== I79_019712 Ubiquitin-associated protein 2 in Cricetulus griseus ==

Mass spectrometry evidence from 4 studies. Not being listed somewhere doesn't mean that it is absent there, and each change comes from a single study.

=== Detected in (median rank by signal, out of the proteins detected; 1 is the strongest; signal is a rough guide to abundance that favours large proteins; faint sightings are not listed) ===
- CHO-K1GS cells; rank 1100 of 4700 (1 study)
- CHO-K1 cells; rank 1000 of 3700 (4 studies, 590 to 1400)

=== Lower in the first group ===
- day 7 vs day 3 of fed-batch cultivation — CHO-K1 cells from 2 L bioreactor fed-batch cultivations — 1.7× (n=3)
- stationary phase (168 h) vs exponential growth phase (96 h) — non-antibody-producing CHO-K1GS cells grown in shake-flask culture — 1.7× (n=4)